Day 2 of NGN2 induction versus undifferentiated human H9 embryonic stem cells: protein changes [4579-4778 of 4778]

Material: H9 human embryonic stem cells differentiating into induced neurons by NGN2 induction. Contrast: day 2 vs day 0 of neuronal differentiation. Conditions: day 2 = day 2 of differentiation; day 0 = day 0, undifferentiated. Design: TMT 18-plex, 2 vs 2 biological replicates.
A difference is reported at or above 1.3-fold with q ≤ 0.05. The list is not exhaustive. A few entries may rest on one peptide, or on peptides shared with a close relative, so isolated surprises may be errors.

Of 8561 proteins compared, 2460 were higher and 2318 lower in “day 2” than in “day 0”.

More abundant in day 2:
- GAPVD1 | 1.3x
- SCAMP4 | 1.3x
- PPP2CB | 1.3x
- FKBP2 | 1.3x
- SH3PXD2A | 1.3x
- CEP76 | 1.3x
- DDRGK1 | 1.3x
- SH2B1 | 1.3x
- SPG21 | 1.3x
- INPP4B | 1.3x
- FBH1 | 1.3x
- OSCP1 | 1.3x
- TMLHE | 1.3x
- SHTN1 | 1.3x
- TMOD3 | 1.3x
- ARCN1 | 1.3x
- SIX2 | 1.3x
- CALU | 1.3x
- ACBD5 | 1.3x
- CRBN | 1.3x
- SEC31A | 1.3x
- STX18 | 1.3x
- E2F8 | 1.3x
- CASTOR2 | 1.3x
- HID1 | 1.3x
- ARFGEF2 | 1.3x
- RAB3C | 1.3x
- DICER1 | 1.3x
- MLST8 | 1.3x
- VWA5A | 1.3x
- OCIAD2 | 1.3x
- SAE1 | 1.3x
- PRKRA | 1.3x
- CAPZA2 | 1.3x
- XPOT | 1.3x
- TXNRD3 | 1.3x
- ACAD9 | 1.3x
- UBL3 | 1.3x
- GOLGA4 | 1.3x
- GK | 1.3x
- MSI2 | 1.3x
- ACTMAP | 1.3x
- SYPL1 | 1.3x
- IFT20 | 1.3x
- COX6B1 | 1.3x
- RNGTT | 1.3x
- ATP6V0A1 | 1.3x
- BRMS1L | 1.3x
- GGCX | 1.3x
- NOTCH2 | 1.3x
- KXD1 | 1.3x
- TECPR2 | 1.3x
- PEF1 | 1.3x
- ZNF740 | 1.3x
- TMEM260 | 1.3x
- TGFB3 | 1.3x
- GRM4 | 1.3x
- MARCKSL1 | 1.3x
- LACTB2 | 1.3x
- RNASEH2C | 1.3x
- KDM1B | 1.3x
- TMEFF1 | 1.3x
- CHMP4B | 1.3x
- NUBP1 | 1.3x
- ETNK1 | 1.3x
- CCDC82 | 1.3x
- SEPTIN8 | 1.3x
- ACTR3 | 1.3x
- EXOC8 | 1.3x
- TPD52L1 | 1.3x
- CDK2 | 1.3x
- SH3PXD2B | 1.3x
- TSPAN6 | 1.3x
- JMJD6 | 1.3x
- TPP1 | 1.3x
- KCTD17 | 1.3x
- LDB1 | 1.3x
- PIGT | 1.3x
- SLC41A3 | 1.3x
- ETFA | 1.3x
- EXOC5 | 1.3x
- ZC2HC1A | 1.3x
- ZFHX3 | 1.3x
- GPSM1 | 1.3x
- CPD | 1.3x
- DSTYK | 1.3x
- DDAH2 | 1.3x
- PHYHIPL | 1.3x
- MAP7D1 | 1.3x
- MYO1B | 1.3x
- CCS | 1.3x
- USE1 | 1.3x
- ZNF608 | 1.3x
- AP2M1 | 1.3x
- TTC5 | 1.3x
- NRF1 | 1.3x
- SLC25A30 | 1.3x
- ACADVL | 1.3x
- MPP2 | 1.3x
- SLC25A11 | 1.3x
- TTC33 | 1.3x
- OS9 | 1.3x
- COX19 | 1.3x
- SLX4 | 1.3x
- ANKRD46 | 1.3x
- FLCN | 1.3x
- GNPAT | 1.3x
- TMPO | 1.3x
- ZDHHC6 | 1.3x
- DHFR | 1.3x
- TSEN34 | 1.3x
- KRIT1 | 1.3x
- FKRP | 1.3x
- RAD23B | 1.3x
- PPA2 | 1.3x
- RUNX1T1 | 1.3x
- MMS19 | 1.3x
- TIGAR | 1.3x
- ALKBH5 | 1.3x
- ZMIZ2 | 1.3x
- RPLP2 | 1.3x
- CDK5 | 1.3x
- SNTA1 | 1.3x
- EEIG2 | 1.3x
- C9orf72 | 1.3x
- CDK13 | 1.3x
- PHPT1 | 1.3x
- UQCR10 | 1.3x
- AP5M1 | 1.3x
- RPS6KB2 | 1.3x
- KRTCAP2 | 1.3x
- LPCAT3 | 1.3x
- SNRK | 1.3x
- HS2ST1 | 1.3x
- TATDN2 | 1.3x
- PNPLA2 | 1.3x
- NUBP2 | 1.3x
- IQGAP3 | 1.3x
- COG1 | 1.3x
- UCHL3 | 1.3x
- SEPTIN6 | 1.3x
- PRKX | 1.3x
- ITCH | 1.3x
- OSTM1 | 1.3x
- GRK2 | 1.3x
- CPT2 | 1.3x
- CAPZA1 | 1.3x
- DHX40 | 1.3x
- CAB39L | 1.3x
- FNIP1 | 1.3x
- LIMD1 | 1.3x
- SEL1L | 1.3x
- CAPN2 | 1.3x
- GORASP2 | 1.3x
- NLRX1 | 1.3x
- MED12L | 1.3x
- MTHFD2L | 1.3x
- REL | 1.3x
- TRAF5 | 1.3x
- MIB1 | 1.3x
- RNF121 | 1.3x
- SMAD1 | 1.3x
- VAC14 | 1.3x
- IMPA1 | 1.3x
- NPTN | 1.3x
- UFSP2 | 1.3x
- CTSA | 1.3x
- TUBGCP4 | 1.3x
- SVBP | 1.3x
- ZYG11B | 1.3x
- VPS53 | 1.3x

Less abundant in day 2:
- PHB2 | 1.3x
- TBRG4 | 1.3x
- BTBD10 | 1.3x
- ORC5 | 1.3x
- ANKS1A | 1.3x
- ARID2 | 1.3x
- PTGR2 | 1.3x
- RASA2 | 1.3x
- MYG1 | 1.3x
- MCM3 | 1.3x
- PNPLA6 | 1.3x
- RBM27 | 1.3x
- ABCD1 | 1.3x
- D2HGDH | 1.3x
- MCAM | 1.3x
- RNF8 | 1.3x
- ATP5MF-PTCD1 | 1.3x
- MCAT | 1.3x
- PRKCQ | 1.3x
- NAA20 | 1.3x
- GCN1 | 1.3x
- BLVRB | 1.3x
- WDFY1 | 1.3x
- RIC8B | 1.3x
- LYPLA2 | 1.3x
- COX18 | 1.3x
- CCT6A | 1.3x
- EDC3 | 1.3x
- MCM5 | 1.3x